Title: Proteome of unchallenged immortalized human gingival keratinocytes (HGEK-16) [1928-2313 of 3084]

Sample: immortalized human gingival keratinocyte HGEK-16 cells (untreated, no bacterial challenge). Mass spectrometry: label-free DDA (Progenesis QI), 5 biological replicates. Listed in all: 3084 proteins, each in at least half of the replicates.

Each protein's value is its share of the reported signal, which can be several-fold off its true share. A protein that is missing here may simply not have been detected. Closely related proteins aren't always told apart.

Rank,Gene,Accession,Name,Abundance (ppm)
1928,CPSF7,Q8N684,Cleavage and polyadenylation specificity factor subunit 7,32
1929,CD58,P19256,Lymphocyte function-associated antigen 3,32
1930,NCAPD2,Q15021,Condensin complex subunit 1,32
1931,DNTTIP2,Q5QJE6,Deoxynucleotidyltransferase terminal-interacting protein 2,32
1932,DCUN1D1,Q96GG9,DCN1-like protein 1,32
1933,PNN,Q9H307,Pinin,32
1934,PAWR,Q96IZ0,PRKC apoptosis WT1 regulator protein,32
1935,SEC16A,O15027,Protein transport protein Sec16A,32
1936,SPAG9,A0A087X2D8,C-Jun-amino-terminal kinase-interacting protein 4,32
1937,CEBPZ,Q03701,CCAAT/enhancer-binding protein zeta,32
1938,CKS1B,P61024,Cyclin-dependent kinases regulatory subunit 1,32
1939,PLA2G4A,P47712,Cytosolic phospholipase A2,32
1940,EPS15L1,Q9UBC2,Epidermal growth factor receptor substrate 15-like 1,32
1941,INF2,Q27J81,Inverted formin-2,32
1942,PIH1D1,Q9NWS0,PIH1 domain-containing protein 1,32
1943,RAB31,Q13636,Ras-related protein Rab-31,32
1944,CNP,P09543,"2',3'-cyclic-nucleotide 3'-phosphodiesterase",31
1945,PRKAR2A,P13861,cAMP-dependent protein kinase type II-alpha regulatory subunit,31
1946,POLR2A,P24928,DNA-directed RNA polymerase II subunit RPB1,31
1947,ITCH,Q96J02,E3 ubiquitin-protein ligase Itchy homolog,31
1948,WDR61,WDR61_HUMAN,WD repeat-containing protein 61,31
1949,FAF1,Q9UNN5,FAS-associated factor 1,31
1950,PRXL2A,Q9BRX8,Peroxiredoxin-like 2A,31
1951,PMPCA,Q10713,Mitochondrial-processing peptidase subunit alpha,31
1952,IDH3B,O43837,"Isocitrate dehydrogenase [NAD] subunit beta, mitochondrial",31
1953,NUP160,E9PR16,Nuclear pore complex protein Nup160,31
1954,MRPS18B,Q9Y676,Small ribosomal subunit protein mS40,31
1955,CFL2,Q9Y281,Cofilin-2,31
1956,CARM1,Q86X55,Histone-arginine methyltransferase CARM1,31
1957,AGA,P20933,N(4)-(beta-N-acetylglucosaminyl)-L-asparaginase,31
1958,SFXN3,Q9BWM7,Sideroflexin-3,31
1959,VPS25,Q9BRG1,Vacuolar protein-sorting-associated protein 25,31
1960,CD46,P15529,Membrane cofactor protein,31
1961,ESRP1,Q6NXG1,Epithelial splicing regulatory protein 1,31
1962,TMEM126A,Q9H061,Transmembrane protein 126A,31
1963,ARHGEF1,Q92888,Rho guanine nucleotide exchange factor 1,31
1964,H0Y626,H0Y626,RING-type E3 ubiquitin transferase,31
1965,CELF1,Q92879,CUGBP Elav-like family member 1,31
1966,CMAS,Q8NFW8,N-acylneuraminate cytidylyltransferase,31
1967,NELFB,Q8WX92,Negative elongation factor B,31
1968,TTC1,Q99614,Tetratricopeptide repeat protein 1,31
1969,PPP3CA,Q08209,Protein phosphatase 3 catalytic subunit alpha,31
1970,YTHDF2,Q9Y5A9,YTH domain-containing family protein 2,30
1971,GPS1,A0A096LP07,COP9 signalosome complex subunit 1,30
1972,NDUFB8,O95169,"NADH dehydrogenase [ubiquinone] 1 beta subcomplex subunit 8, mitochondrial",30
1973,PMVK,Q15126,Phosphomevalonate kinase,30
1974,ORMDL2,Q53FV1,ORM1-like protein 2,30
1975,RAB9A,P51151,Ras-related protein Rab-9A,30
1976,MACROH2A2,Q9P0M6,Core histone macro-H2A.2,30
1977,A0A2R8Y570,A0A2R8Y570,Protein 4.1,30
1978,PKN2,Q16513,Serine/threonine-protein kinase N2,30
1979,MTX1,Q13505,Metaxin-1,30
1980,COMMD8,Q9NX08,COMM domain-containing protein 8,30
1981,NCLN,Q969V3,BOS complex subunit NCLN,30
1982,GUSB,P08236,Beta-glucuronidase,30
1983,CALML5,Q9NZT1,Calmodulin-like protein 5,30
1984,RALB,P11234,Ras-related protein Ral-B,30
1985,PAK1,Q13153,Serine/threonine-protein kinase PAK 1,30
1986,CUL3,Q13618,Cullin-3,30
1987,RIDA,P52758,2-iminobutanoate/2-iminopropanoate deaminase,30
1988,PROSER2,Q86WR7,Proline and serine-rich protein 2,30
1989,CHMP5,Q9NZZ3,Charged multivesicular body protein 5,30
1990,LEMD3,Q9Y2U8,Inner nuclear membrane protein Man1,30
1991,NELFA,Q9H3P2,Negative elongation factor A,30
1992,PDCD10,Q9BUL8,Programmed cell death protein 10,30
1993,MYO18A,Q92614,Unconventional myosin-XVIIIa,30
1994,DCTN4,Q9UJW0,Dynactin subunit 4,30
1995,PKP2,Q99959,Plakophilin-2,30
1996,DDX41,Q9UJV9,Probable ATP-dependent RNA helicase DDX41,30
1997,GPX4,P36969,Phospholipid hydroperoxide glutathione peroxidase GPX4,30
1998,POLDIP3,Q9BY77,Polymerase delta-interacting protein 3,30
1999,MOV10,Q9HCE1,Helicase MOV-10,30
2000,RFC4,P35249,Replication factor C subunit 4,30
2001,FGFBP1,Q14512,Fibroblast growth factor-binding protein 1,29
2002,DPM1,H0Y368,Dolichol-phosphate mannosyltransferase subunit 1,29
2003,NUP37,Q8NFH4,Nucleoporin Nup37,29
2004,CHMP6,Q96FZ7,Charged multivesicular body protein 6,29
2005,TXNDC9,O14530,Thioredoxin domain-containing protein 9,29
2006,MCRIP1,C9JLW8,Mapk-regulated corepressor-interacting protein 1,29
2007,CTNNBL1,Q8WYA6,Beta-catenin-like protein 1,29
2008,MTHFD1L,Q6UB35,"Monofunctional C1-tetrahydrofolate synthase, mitochondrial",29
2009,PTPN12,Q05209,Tyrosine-protein phosphatase non-receptor type 12,29
2010,TBL2,Q9Y4P3,Transducin beta-like protein 2,29
2011,WDR75,Q8IWA0,WD repeat-containing protein 75,29
2012,MRPL19,P49406,Large ribosomal subunit protein bL19m,29
2013,IDH3G,P51553,"Isocitrate dehydrogenase [NAD] subunit gamma, mitochondrial",29
2014,GALE,Q14376,UDP-glucose 4-epimerase,29
2015,PDHX,O00330,"Pyruvate dehydrogenase protein X component, mitochondrial",29
2016,IKBIP,Q70UQ0,Inhibitor of nuclear factor kappa-B kinase-interacting protein,29
2017,PTPN11,Q06124,Tyrosine-protein phosphatase non-receptor type 11,29
2018,C20orf27,CT027_HUMAN,UPF0687 protein C20orf27,29
2019,DDX56,Q9NY93,Probable ATP-dependent RNA helicase DDX56,29
2020,DHRS4,Q9BTZ2,Dehydrogenase/reductase SDR family member 4,29
2021,THOP1,P52888,Thimet oligopeptidase,29
2022,PPP6R3,Q5H9R7,Serine/threonine-protein phosphatase 6 regulatory subunit 3,28
2023,UBQLN4,Q9NRR5,Ubiquilin-4,28
2024,UCK2,Q9BZX2,Uridine-cytidine kinase 2,28
2025,STAM2,O75886,Signal transducing adapter molecule 2,28
2026,RRAS,P10301,Ras-related protein R-Ras,28
2027,PTBP3,O95758,Polypyrimidine tract-binding protein 3,28
2028,ELAC2,Q9BQ52,Zinc phosphodiesterase ELAC protein 2,28
2029,SEC23IP,Q9Y6Y8,SEC23-interacting protein,28
2030,NUP214,P35658,Nuclear pore complex protein Nup214,28
2031,ZRANB2,O95218,Zinc finger Ran-binding domain-containing protein 2,28
2032,CCDC6,Q16204,Coiled-coil domain-containing protein 6,28
2033,LARP4B,Q92615,La-related protein 4B,28
2034,GLDC,P23378,"Glycine dehydrogenase (decarboxylating), mitochondrial",28
2035,SEC11A,P67812,Signal peptidase complex catalytic subunit SEC11A,28
2036,MRPL15,Q9P015,Large ribosomal subunit protein uL15m,28
2037,ADNP,Q9H2P0,Activity-dependent neuroprotector homeobox protein,28
2038,ADI1,Q9BV57,Acireductone dioxygenase,28
2039,SEC23B,Q15437,Protein transport protein Sec23B,28
2040,KIF2A,O00139,Kinesin-like protein KIF2A,28
2041,LSM4,Q9Y4Z0,U6 snRNA-associated Sm-like protein LSm4,28
2042,IST1,P53990,IST1 homolog,28
2043,RTKN,Q9BST9,Rhotekin,28
2044,SRPK1,Q96SB4,SRSF protein kinase 1,28
2045,SPATS2L,Q9NUQ6,SPATS2-like protein,28
2046,AP3S1,Q92572,AP-3 complex subunit sigma-1,28
2047,STK26,Q9P289,Serine/threonine-protein kinase 26,28
2048,ATXN10,Q9UBB4,Ataxin-10,28
2049,POLR2E,P19388,"DNA-directed RNA polymerases I, II, and III subunit RPABC1",28
2050,SERPINB13,Q9UIV8,Serpin B13,27
2051,IWS1,Q96ST2,Protein IWS1 homolog,27
2052,CPSF3,Q9UKF6,Cleavage and polyadenylation specificity factor subunit 3,27
2053,GOLGB1,Q14789,Golgin subfamily B member 1,27
2054,WDR18,Q9BV38,WD repeat-containing protein 18,27
2055,MGME1,Q9BQP7,Mitochondrial genome maintenance exonuclease 1,27
2056,WDR44,Q5JSH3,WD repeat-containing protein 44,27
2057,BZW2,E7ETZ4,Basic leucine zipper and W2 domain-containing protein 2,27
2058,NAPG,Q99747,Gamma-soluble NSF attachment protein,27
2059,HUWE1,Q7Z6Z7,E3 ubiquitin-protein ligase HUWE1,27
2060,ENO3,P13929,Beta-enolase,27
2061,MRPS14,O60783,Small ribosomal subunit protein uS14m,27
2062,ACO1,ACOC_HUMAN,Cytoplasmic aconitate hydratase,27
2063,HSDL2,Q6YN16,Hydroxysteroid dehydrogenase-like protein 2,27
2064,MCMBP,Q9BTE3,Mini-chromosome maintenance complex-binding protein,27
2065,CPT1A,P50416,"Carnitine O-palmitoyltransferase 1, liver isoform",27
2066,MAPK14,Q16539,Mitogen-activated protein kinase 14,27
2067,P3H1,Q32P28,Prolyl 3-hydroxylase 1,27
2068,PRPF3,O43395,U4/U6 small nuclear ribonucleoprotein Prp3,27
2069,OSBPL3,Q9H4L5,Oxysterol-binding protein-related protein 3,27
2070,FMR1,Q06787,Fragile X messenger ribonucleoprotein 1,27
2071,PURA,Q00577,Transcriptional activator protein Pur-alpha,27
2072,PLEK2,Q9NYT0,Pleckstrin-2,27
2073,NUDCD1,Q96RS6,NudC domain-containing protein 1,27
2074,NOB1,Q9ULX3,RNA-binding protein NOB1,27
2075,ERAP2,Q6P179,Endoplasmic reticulum aminopeptidase 2,27
2076,RABEP1,Q15276,Rab GTPase-binding effector protein 1,27
2077,NUP50,Q9UKX7,Nuclear pore complex protein Nup50,27
2078,SHC1,P29353,SHC-transforming protein 1,27
2079,DDX24,Q9GZR7,ATP-dependent RNA helicase DDX24,27
2080,NT5DC1,Q5TFE4,5'-nucleotidase domain-containing protein 1,26
2081,DBT,P11182,"Lipoamide acyltransferase component of branched-chain alpha-keto acid dehydrogenase complex, mitochondrial",26
2082,BAG2,O95816,BAG family molecular chaperone regulator 2,26
2083,GSDME,O60443,Gasdermin-E,26
2084,ACACA/ACACB,Q13085,Acetyl-CoA carboxylase 1,26
2085,MKKS,Q9HB66,Alternative protein MKKS,26
2086,STRN,O43815,Striatin,26
2087,UBQLN2,Q9UHD9,Ubiquilin-2,26
2088,EXOSC7,Q15024,Exosome complex component RRP42,26
2089,CNOT3,O75175,CCR4-NOT transcription complex subunit 3,26
2090,ZPR1,O75312,Zinc finger protein ZPR1,26
2091,NTMT1,Q9BV86,N-terminal Xaa-Pro-Lys N-methyltransferase 1,26
2092,GMPPB,Q9Y5P6,Mannose-1-phosphate guanylyltransferase catalytic subunit beta,26
2093,TIMM8B,Q9Y5J9,Mitochondrial import inner membrane translocase subunit Tim8 B,26
2094,ZC3H4,M0QY97,Zinc finger CCCH domain-containing protein 4,26
2095,CHMP4A,Q9BY43,Charged multivesicular body protein 4a,26
2096,DIS3,Q9Y2L1,Exosome complex exonuclease RRP44,26
2097,SMIM20,Q8N5G0,Small integral membrane protein 20,26
2098,ENY2,Q9NPA8,Transcription and mRNA export factor ENY2,26
2099,ITGB6,P18564,Integrin beta-6,26
2100,NUMB,P49757,Protein numb homolog,26
2101,OAS3,Q9Y6K5,2'-5'-oligoadenylate synthase 3,26
2102,RFC3,P40938,Replication factor C subunit 3,26
2103,CFDP1,Q9UEE9,Craniofacial development protein 1,26
2104,GRWD1,Q9BQ67,Glutamate-rich WD repeat-containing protein 1,26
2105,CASP1,P29466,Caspase-1,26
2106,OCIAD1,Q9NX40,OCIA domain-containing protein 1,26
2107,FXR2,P51116,RNA-binding protein FXR2,26
2108,NOL7,H7C2B1,Nucleolar protein 7,26
2109,STUB1,Q9UNE7,E3 ubiquitin-protein ligase CHIP,26
2110,MAPK3,P27361,Mitogen-activated protein kinase 3,26
2111,CLIC3,O95833,Chloride intracellular channel protein 3,26
2112,CUL2,Q13617,Cullin-2,25
2113,BCL10,O95999,B-cell lymphoma/leukemia 10,25
2114,RAB5B,P61020,Ras-related protein Rab-5B,25
2115,RRP1B,Q14684,Ribosomal RNA processing protein 1 homolog B,25
2116,LUC7L3,O95232,Luc7-like protein 3,25
2117,SMTN,P53814,Smoothelin,25
2118,ATP6V1C1,P21283,V-type proton ATPase subunit C 1,25
2119,RBM12,Q9NTZ6,RNA-binding protein 12,25
2120,SP100,P23497,Nuclear autoantigen Sp-100,25
2121,NT5E,P21589,5'-nucleotidase,25
2122,SEC24B,O95487,Protein transport protein Sec24B,25
2123,EDC4,Q6P2E9,Enhancer of mRNA-decapping protein 4,25
2124,STX5,Q13190,Syntaxin-5,25
2125,UFC1,Q9Y3C8,Ubiquitin-fold modifier-conjugating enzyme 1,25
2126,APP,P05067,Amyloid-beta precursor protein,25
2127,EMC8,O43402,ER membrane protein complex subunit 8,25
2128,GNG5,P63218,Guanine nucleotide-binding protein G(I)/G(S)/G(O) subunit gamma-5,25
2129,NFU1,Q9UMS0,"NFU1 iron-sulfur cluster scaffold homolog, mitochondrial",25
2130,EPS15,P42566,Epidermal growth factor receptor substrate 15,25
2131,KDSR,Q06136,3-ketodihydrosphingosine reductase,25
2132,AKAP8L,Q9ULX6,A-kinase anchor protein 8-like,25
2133,ROCK2,O75116,Rho-associated protein kinase 2,25
2134,AP2S1,M0QYZ2,AP complex subunit sigma,25
2135,PPP2R1B,P30154,Serine/threonine-protein phosphatase 2A 65 kDa regulatory subunit A beta isoform,25
2136,MRPL54,Q6P161,Large ribosomal subunit protein mL54,25
2137,GBA,A0A0G2JLB3,Glucosylceramidase,25
2138,SCYL1,Q96KG9,N-terminal kinase-like protein,25
2139,DLG1,Q12959,Disks large homolog 1,25
2140,CLIP1,P30622,CAP-Gly domain-containing linker protein 1,25
2141,NQO2,P16083,Ribosyldihydronicotinamide dehydrogenase [quinone],25
2142,ATXN3,P54252,Ataxin-3,25
2143,TWF2,Q6IBS0,Twinfilin-2,24
2144,DNMT1,P26358,DNA (cytosine-5)-methyltransferase 1,24
2145,PTGES2,Q9H7Z7,Prostaglandin E synthase 2,24
2146,MACF1,Q9UPN3,"Microtubule-actin cross-linking factor 1, isoforms 1/2/3/4/5",24
2147,PIGT,Q969N2,GPI-anchor transamidase component PIGT,24
2148,WRNIP1,Q96S55,ATPase WRNIP1,24
2149,EXOC8,Q8IYI6,Exocyst complex component 8,24
2150,MFAP1,P55081,Microfibrillar-associated protein 1,24
2151,CPSF1,Q10570,Cleavage and polyadenylation specificity factor subunit 1,24
2152,LEMD2,Q8NC56,LEM domain-containing protein 2,24
2153,MAIP1,Q8WWC4,"m-AAA protease-interacting protein 1, mitochondrial",24
2154,ALDH2,P05091,"Aldehyde dehydrogenase, mitochondrial",24
2155,PRKAA1,Q13131,5'-AMP-activated protein kinase catalytic subunit alpha-1,24
2156,RAB23,Q9ULC3,Ras-related protein Rab-23,24
2157,NUDT2,P50583,Bis(5'-nucleosyl)-tetraphosphatase [asymmetrical],24
2158,STAG1,Q8WVM7,Cohesin subunit SA-1,24
2159,ADAM10,O14672,Disintegrin and metalloproteinase domain-containing protein 10,24
2160,LACTB2,Q53H82,Endoribonuclease LACTB2,24
2161,BICD2,Q8TD16,Protein bicaudal D homolog 2,24
2162,RER1,O15258,Protein RER1,24
2163,LRBA,P50851,Lipopolysaccharide-responsive and beige-like anchor protein,24
2164,HNRNPLL,Q8WVV9,Heterogeneous nuclear ribonucleoprotein L-like,24
2165,BLOC1S2,Q6QNY1,Biogenesis of lysosome-related organelles complex 1 subunit 2,24
2166,ICAM1,P05362,Intercellular adhesion molecule 1,24
2167,GSTK1,Q9Y2Q3,Glutathione S-transferase kappa 1,24
2168,SETD7,Q8WTS6,Histone-lysine N-methyltransferase SETD7,24
2169,AP2A2,O94973,AP-2 complex subunit alpha-2,24
2170,OGFR,Q9NZT2,Opioid growth factor receptor,24
2171,HLA-C,P10321,"HLA class I histocompatibility antigen, C alpha chain",24
2172,TBC1D5,Q92609,TBC1 domain family member 5,24
2173,PIP4K2C,Q8TBX8,Phosphatidylinositol 5-phosphate 4-kinase type-2 gamma,24
2174,EIF1AD,Q8N9N8,Probable RNA-binding protein EIF1AD,24
2175,SEPTIN6,Q14141,Septin-6,24
2176,RCOR3,Q9P2K3,REST corepressor 3,24
2177,TMEM192,Q8IY95,Transmembrane protein 192,23
2178,LNPEP,Q9UIQ6,Leucyl-cystinyl aminopeptidase,23
2179,HTATIP2,Q9BUP3,Protein HTATIP2,23
2180,GTF2F1,P35269,General transcription factor IIF subunit 1,23
2181,ECE1,P42892,Endothelin-converting enzyme 1,23
2182,STXBP2,Q15833,Syntaxin-binding protein 2,23
2183,VPS4A,Q9UN37,Vacuolar protein sorting-associated protein 4A,23
2184,OSBPL8,Q9BZF1,Oxysterol-binding protein-related protein 8,23
2185,GINS3,Q9BRX5,DNA replication complex GINS protein PSF3,23
2186,NHERF2,Q15599,Na(+)/H(+) exchange regulatory cofactor NHE-RF2,23
2187,MRPL37,Q9BZE1,Large ribosomal subunit protein mL37,23
2188,PDCD11,Q14690,Protein RRP5 homolog,23
2189,IFI35,P80217,Interferon-induced 35 kDa protein,23
2190,PPP4C,P60510,Serine/threonine-protein phosphatase 4 catalytic subunit,23
2191,GPR107,Q5VW38,Protein GPR107,23
2192,DCK,P27707,Deoxycytidine kinase,23
2193,GCLM,P48507,Glutamate--cysteine ligase regulatory subunit,23
2194,SAP30BP,Q9UHR5,SAP30-binding protein,23
2195,AAMDC,Q9H7C9,Mth938 domain-containing protein,23
2196,PPIL3,Q9H2H8,Peptidyl-prolyl cis-trans isomerase-like 3,23
2197,HCFC1,P51610,Host cell factor 1,23
2198,APOOL,Q6UXV4,MICOS complex subunit MIC27,23
2199,DDX20,Q9UHI6,Probable ATP-dependent RNA helicase DDX20,23
2200,DOCK6,K7ESB7,Dedicator of cytokinesis protein 6,23
2201,HTRA2,A0A0C4DG44,"Serine protease HTRA2, mitochondrial",23
2202,DNPEP,Q9ULA0,Aspartyl aminopeptidase,23
2203,PITRM1,Q5JRX3,"Presequence protease, mitochondrial",23
2204,GSTM3,P21266,Glutathione S-transferase Mu 3,23
2205,OXA1L,Q15070,Mitochondrial inner membrane protein OXA1L,23
2206,CSNK1D,P48730,Casein kinase I isoform delta,23
2207,USP24,Q9UPU5,Ubiquitin carboxyl-terminal hydrolase 24,23
2208,HPCAL1,P37235,Hippocalcin-like protein 1,23
2209,MAP7,Q14244,Ensconsin,23
2210,RPAP3,Q9H6T3,RNA polymerase II-associated protein 3,23
2211,ANLN,Q9NQW6,Anillin,23
2212,RTF2,Q9BY42,Replication termination factor 2,23
2213,APLP2,Q06481,Amyloid beta precursor like protein 2,23
2214,ARGLU1,Q9NWB6,Arginine and glutamate-rich protein 1,23
2215,MRPL9,Q9BYD2,Large ribosomal subunit protein bL9m,23
2216,GAPVD1,Q14C86,GTPase-activating protein and VPS9 domain-containing protein 1,23
2217,TBCE,Q15813,Tubulin-specific chaperone E,23
2218,NOL10,Q9BSC4,Nucleolar protein 10,23
2219,RBM28,Q9NW13,RNA-binding protein 28,23
2220,AQR,O60306,RNA helicase aquarius,22
2221,RIPK1,Q13546,Receptor-interacting serine/threonine-protein kinase 1,22
2222,MRPL38,Q96DV4,Large ribosomal subunit protein mL38,22
2223,PUM3,Q15397,Pumilio homolog 3,22
2224,RBM26,Q5T8P6,RNA-binding protein 26,22
2225,SOWAHC,Q53LP3,Ankyrin repeat domain-containing protein SOWAHC,22
2226,GNB4,Q9HAV0,Guanine nucleotide-binding protein subunit beta-4,22
2227,TYMS,P04818,Thymidylate synthase,22
2228,TACC1,H0YBT8,Transforming acidic coiled-coil-containing protein 1,22
2229,LZTFL1,Q9NQ48,Leucine zipper transcription factor-like protein 1,22
2230,KRR1,Q13601,KRR1 small subunit processome component homolog,22
2231,TMEM40,Q8WWA1,Transmembrane protein 40,22
2232,PGM3,O95394,Phosphoacetylglucosamine mutase,22
2233,NIP7,Q9Y221,60S ribosome subunit biogenesis protein NIP7 homolog,22
2234,MRE11,P49959,Double-strand break repair protein MRE11,22
2235,XPOT,O43592,Exportin-T,22
2236,ARL6IP5,O75915,PRA1 family protein 3,22
2237,RNPS1,Q15287,RNA-binding protein with serine-rich domain 1,22
2238,DCPS,Q96C86,m7GpppX diphosphatase,22
2239,GALNT6,Q8NCL4,Polypeptide N-acetylgalactosaminyltransferase 6,22
2240,NHERF1,O14745,Na(+)/H(+) exchange regulatory cofactor NHE-RF1,22
2241,CMBL,Q96DG6,Carboxymethylenebutenolidase homolog,22
2242,DAGLB,Q8NCG7,Diacylglycerol lipase-beta,22
2243,NAE1,Q13564,NEDD8-activating enzyme E1 regulatory subunit,22
2244,GINS2,Q9Y248,DNA replication complex GINS protein PSF2,22
2245,COPS6,Q7L5N1,COP9 signalosome complex subunit 6,22
2246,MRPS23,Q9Y3D9,Small ribosomal subunit protein mS23,22
2247,DNAJC13,O75165,DnaJ homolog subfamily C member 13,22
2248,CCDC50,Q8IVM0,Coiled-coil domain-containing protein 50,22
2249,MEMO1,Q9Y316,Protein MEMO1,22
2250,AKAP2,AKAP2_HUMAN,A-kinase anchor protein 2,21
2251,PACSIN2,Q9UNF0,Protein kinase C and casein kinase substrate in neurons protein 2,21
2252,LLGL1,Q15334,Lethal(2) giant larvae protein homolog 1,21
2253,GAA,P10253,Lysosomal alpha-glucosidase,21
2254,USP39,B9A018,U4/U6.U5 tri-snRNP-associated protein 2,21
2255,TXNRD1,Q16881,"Thioredoxin reductase 1, cytoplasmic",21
2256,STK3,Q13188,Serine/threonine-protein kinase 3,21
2257,ARFIP2,P53365,Arfaptin-2,21
2258,HDGFL3,Q9Y3E1,Hepatoma-derived growth factor-related protein 3,21
2259,TIAL1,Q01085,Nucleolysin TIAR,21
2260,IKBKG,Q9Y6K9,NF-kappa-B essential modulator,21
2261,FECH,P22830,"Ferrochelatase, mitochondrial",21
2262,PTER,Q96BW5,N-acetyltaurine hydrolase,21
2263,GLG1/DNAH5,Q92896,Golgi apparatus protein 1,21
2264,CDKN2AIPNL,Q96HQ2,CDKN2AIP N-terminal-like protein,21
2265,FHL3,Q13643,Four and a half LIM domains protein 3,21
2266,MRPL43,Q8N983,Large ribosomal subunit protein mL43,21
2267,LRRC8A,Q8IWT6,Volume-regulated anion channel subunit LRRC8A,21
2268,MIA3,Q5JRA6,Transport and Golgi organization protein 1 homolog,21
2269,ERMP1,Q7Z2K6,Endoplasmic reticulum metallopeptidase 1,21
2270,H2AC21,Q8IUE6,Histone H2A type 2-B,21
2271,CIAO1,O76071,Probable cytosolic iron-sulfur protein assembly protein CIAO1,21
2272,NCBP2,P52298,Nuclear cap-binding protein subunit 2,21
2273,NMI,Q13287,N-myc-interactor,21
2274,CKS2,P33552,Cyclin-dependent kinases regulatory subunit 2,21
2275,TRIP11,Q15643,Thyroid receptor-interacting protein 11,21
2276,PLOD2,O00469,"Procollagen-lysine,2-oxoglutarate 5-dioxygenase 2",21
2277,MRPS31,Q92665,Small ribosomal subunit protein mS31,21
2278,IRGQ,Q8WZA9,Immunity-related GTPase family Q protein,21
2279,CDC42BPB,Q9Y5S2,Serine/threonine-protein kinase MRCK beta,21
2280,EML4,Q9HC35,Echinoderm microtubule-associated protein-like 4,21
2281,DNAJC2,Q99543,DnaJ homolog subfamily C member 2,21
2282,S100A7,P31151,Protein S100-A7,21
2283,RNMT,O43148,mRNA cap guanine-N(7) methyltransferase,21
2284,NSF,P46459,Vesicle-fusing ATPase,21
2285,GLA,P06280,Alpha-galactosidase A,21
2286,NOSIP,Q9Y314,Nitric oxide synthase-interacting protein,21
2287,DHRS7B,Q6IAN0,Dehydrogenase/reductase SDR family member 7B,21
2288,FLYWCH2,Q96CP2,FLYWCH family member 2,21
2289,ACSF2,Q96CM8,"Medium-chain acyl-CoA ligase ACSF2, mitochondrial",21
2290,SOAT1,P35610,Sterol O-acyltransferase 1,21
2291,LARP7,Q4G0J3,La-related protein 7,21
2292,MRPL47,Q9HD33,Large ribosomal subunit protein uL29m,21
2293,APOO,Q9BUR5,MICOS complex subunit MIC26,21
2294,KRT73/KRT74,Q86Y46,"Keratin, type II cytoskeletal 73",21
2295,ESYT2,A0FGR8,Extended synaptotagmin-2,21
2296,RACGAP1,Q9H0H5,Rac GTPase-activating protein 1,20
2297,THEM6,Q8WUY1,Protein THEM6,20
2298,TRIM32,Q13049,E3 ubiquitin-protein ligase TRIM32,20
2299,IPO11,Q9UI26,Importin-11,20
2300,STX4,Q12846,Syntaxin-4,20
2301,SRPRA,P08240,Signal recognition particle receptor subunit alpha,20
2302,TSR1,Q2NL82,Pre-rRNA-processing protein TSR1 homolog,20
2303,PRPS1,P60891,Ribose-phosphate pyrophosphokinase 1,20
2304,DIMT1,Q9UNQ2,Dimethyladenosine transferase,20
2305,EIF2B1,H0YGG4,Translation initiation factor eIF-2B subunit alpha,20
2306,DDX54,Q8TDD1,ATP-dependent RNA helicase DDX54,20
2307,CSK,P41240,Tyrosine-protein kinase CSK,20
2308,ALDH1B1,P30837,"Aldehyde dehydrogenase X, mitochondrial",20
2309,SNTB2,Q13425,Beta-2-syntrophin,20
2310,TMED4,Q7Z7H5,Transmembrane emp24 domain-containing protein 4,20
2311,SLC35B2,Q8TB61,Adenosine 3'-phospho 5'-phosphosulfate transporter 1,20
2312,ISY1,Q9ULR0,Pre-mRNA-splicing factor ISY1 homolog,20
2313,DIP2B,Q9P265,Disco-interacting protein 2 homolog B,20